Soluble host cell proteins in the culture medium of CHO-K1 suspension cultures during logarithmic growth

In biomanufacturing, host cell proteins are the proteins that producer cells release into the medium and that must be removed from the drug product. Here CHO-K1 cells grew in serum-free medium in bioreactors. During exponential growth, the broth was depleted of vesicles by centrifugation, filtration and a 100 kDa cut-off membrane, and the soluble proteins passing that membrane were concentrated and acetone-precipitated.

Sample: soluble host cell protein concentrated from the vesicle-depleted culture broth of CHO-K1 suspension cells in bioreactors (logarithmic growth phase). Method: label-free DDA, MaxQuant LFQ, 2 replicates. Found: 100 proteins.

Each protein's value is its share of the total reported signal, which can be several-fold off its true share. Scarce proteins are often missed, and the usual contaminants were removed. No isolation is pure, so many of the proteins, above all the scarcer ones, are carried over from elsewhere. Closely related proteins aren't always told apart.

1. Clu, Clusterin | 19%
2. Pcolce, Procollagen C-endopeptidase enhancer 1 | 11%
3. I79_007438, Follistatin-related protein 1 | 5.5%
4. I79_003599, Chondroitin sulfate proteoglycan 4 | 4.4%
5. Fam3c, FAM3 metabolism regulating signaling molecule C | 3.6%
6. I79_022367, Nucleobindin-2 | 3.6%
7. HSPA5, Endoplasmic reticulum chaperone BiP | 3.2%
8. H671_2g5666, Collagen alpha-1(III) chain-like isoform 2 | 2.7%
9. C1r, Complement C1r subcomponent | 2.6%
10. I79_003745, Beta-2-microglobulin | 2.5%
11. ctsz, Cathepsin Z | 2.4%
12. I79_022400, Nucleolin | 2.3%
13. Nucb1, Nucleobindin-1 | 2.3%
14. Gpc1 | 2.2%
15. Igfbp4, Insulin-like growth factor-binding protein 4 | 2.2%
16. Ccdc80, Coiled-coil domain-containing protein 80 | 1.9%
17. I79_017410, Prosaposin | 1.5%
18. I79_000007, Inter-alpha-trypsin inhibitor heavy chain H5 | 1.3%
19. Eif4b, Eukaryotic translation initiation factor 4B | 1.2%
20. I79_016187, Nuclear migration protein nudC | 1.1%
21. I79_008227, Complement C3 | 1%
22. I79_007707, Retinoic acid receptor responder protein 2 | 0.97%
23. Aga, N(4)-(Beta-N-acetylglucosaminyl)-L-asparaginase | 0.96%
24. H671_2g5665, Collagen alpha-2(V) chain | 0.91%
25. Eef1b2 | 0.87%
26. H671_3g10407, Golgi membrane protein 1 | 0.82%
27. I79_012808, Suprabasin | 0.78%
28. I79_020676, phosphopyruvate hydratase | 0.78%
29. Sh3bgrl, SH3 domain-binding glutamic acid-rich-like protein | 0.73%
30. Calu | 0.66%
31. H671_1g2241, Decorin | 0.66%
32. C1s, Calcium-dependent serine proteinase | 0.6%
33. Tkt, Transketolase | 0.59%
34. Pam, Peptidyl-glycine alpha-amidating monooxygenase B | 0.57%
35. S100a11, Protein S100 | 0.56%
36. Rps3a1, 40S ribosomal protein S3a | 0.56%
37. Ctsd, Cathepsin D | 0.49%
38. Rdx, Radixin | 0.47%, detected in 1 of 2
39. Nolc1, Nucleolar and coiled-body phosphoprotein 1 isoform X1 | 0.35%
40. Anxa1, Annexin | 0.35%
41. Rps19 | 0.34%
42. I79_010495, Basement membrane-specific heparan sulfate proteoglycan core protein | 0.33%
43. Sema3b, Semaphorin-3B | 0.33%, detected in 1 of 2
44. Gaa, Lysosomal alpha-glucosidase | 0.32%
45. Pxdn, Peroxidasin | 0.32%
46. Lamb1 | 0.31%
47. I79_005452, Ganglioside GM2 activator | 0.31%, detected in 1 of 2
48. Siae, Sialate O-acetylesterase | 0.29%
49. EIF3A, Eukaryotic translation initiation factor 3 subunit A | 0.28%
50. I79_024775, Calsyntenin-1 | 0.27%
51. Tpm4, Tropomyosin alpha-1 chain-like protein | 0.25%
52. I79_013664, Treacle protein | 0.25%
53. I79_017372, Fibronectin | 0.24%
54. P4hb, Protein disulfide-isomerase | 0.22%
55. I79_000086, Bifunctional glutamate/proline--tRNA ligase | 0.22%
56. Cald1 | 0.21%
57. I79_018423, Craniofacial development protein 1 | 0.21%
58. I79_023202, Endothelial differentiation-related factor 1 | 0.21%
59. Serpinb1, Leukocyte elastase inhibitor | 0.19%
60. Cdh9, Cadherin-9 | 0.19%
61. Taldo1, Transaldolase | 0.19%
62. Ldha, L-lactate dehydrogenase | 0.19%
63. I79_011286, Microtubule-associated protein | 0.18%
64. I79_009616, Prelamin-A/C | 0.17%
65. I79_018191, 45 kDa calcium-binding protein | 0.17%
66. H671_3g9525, Calreticulin | 0.17%, detected in 1 of 2
67. H671_7g18419, Brain-specific serine protease 4-like protein | 0.17%, detected in 1 of 2
68. Rsl1d1, Ribosomal L1 domain-containing protein 1 | 0.16%
69. Park7, protein deglycase | 0.16%, detected in 1 of 2
70. Mesd, LRP chaperone MESD | 0.15%
71. H671_8g19557, Protein disulfide-isomerase | 0.15%
72. Lpl, Lipoprotein lipase | 0.15%, detected in 1 of 2
73. I79_004785, Septin-9 | 0.15%, detected in 1 of 2
74. H671_1g3499, Lamina-associated polypeptide 2, isoforms beta/delta/epsilon/gamma | 0.14%
75. I79_012968, folate gamma-glutamyl hydrolase | 0.14%
76. Pdap1, 28 kDa heat- and acid-stable phosphoprotein | 0.13%
77. Nsfl1c, NSFL1 cofactor p47 | 0.12%
78. Ezr | 0.12%, detected in 1 of 2
79. Stip1 | 0.12%, detected in 1 of 2
80. I79_020974, Serine protease HTRA1 | 0.11%, detected in 1 of 2
81. I79_022432, Serine/arginine repetitive matrix protein 2 | 0.11%
82. Hspa8 | 0.11%
83. Pa2g4, Proliferation-associated protein 2G4 | 0.1%, detected in 1 of 2
84. H671_3g8828, Drebrin | 0.096%
85. Lima1, LIM domain and actin binding 1 | 0.078%, detected in 1 of 2
86. I79_015301, Nidogen-1 | 0.071%
87. Sf3a1, Splicing factor 3A subunit 1 | 0.068%
88. H671_3g9977, Alpha-mannosidase | 0.061%, detected in 1 of 2
89. Atp5if1, ATPase inhibitor, mitochondrial | 0.058%, detected in 1 of 2
90. Cttn, Src substrate cortactin | 0.057%, detected in 1 of 2
91. Tagln2, Transgelin | 0.057%, detected in 1 of 2
92. Plbd2, Phospholipase B-like | 0.051%
93. Hsp90b1, Endoplasmin | 0.048%
94. Slc9a3r1, Na(+)/H(+) exchange regulatory cofactor NHE-RF | 0.048%, detected in 1 of 2
95. H671_5g14835, Peroxiredoxin-6 | 0.048%, detected in 1 of 2
96. Mdh1, Malate dehydrogenase | 0.047%, detected in 1 of 2
97. Ywhab | 0.041%, detected in 1 of 2
98. I79_003696, Bcl-2-associated transcription factor 1 | 0.041%
99. Txlna, Alpha-taxilin | 0.02%, detected in 1 of 2
100. H671_4g11682, CD109 antigen | 0.014%, detected in 1 of 2

Secreted proteins dominate: clusterin, procollagen C-endopeptidase enhancer, follistatin-related protein 1, nucleobindins, IGFBP4 and complement components C1r, C1s and C3. Lysosomal hydrolases such as cathepsins D and Z and lysosomal alpha-glucosidase are also present. Intracellular proteins such as nucleolin and BiP are also present and may come from cells that lysed.